**GLYMA_08G209900 – Glutaredoxin domain-containing protein in Glycine max**

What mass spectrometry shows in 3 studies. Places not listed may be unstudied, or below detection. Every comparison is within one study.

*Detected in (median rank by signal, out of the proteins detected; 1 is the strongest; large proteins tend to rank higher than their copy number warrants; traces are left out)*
• leaf [rank 1600 of 7200 (1 study)]
• alternative protein food [rank 2100 of 4300 (1 study)]
• root [rank 2700 of 5500 (1 study)]